**Os02g0228300 CLAVATA1 receptor kinase in Oryza sativa [A3A4S3]**

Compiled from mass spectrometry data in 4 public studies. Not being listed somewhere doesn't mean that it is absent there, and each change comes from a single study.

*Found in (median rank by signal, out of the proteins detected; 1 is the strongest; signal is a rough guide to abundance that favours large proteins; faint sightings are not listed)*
- leaf | no. 3600 of 7500 (3 studies, 1100 to 4200)

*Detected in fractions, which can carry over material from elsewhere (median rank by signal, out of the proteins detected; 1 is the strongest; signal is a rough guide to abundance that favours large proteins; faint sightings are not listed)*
- leaf, plasma membrane | no. 190 of 2000 (1 study)

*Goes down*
- 150 mM NaCl (12 h) vs untreated — leaves of two-week-old hydroponically grown rice plants — 2.4-fold (n=3)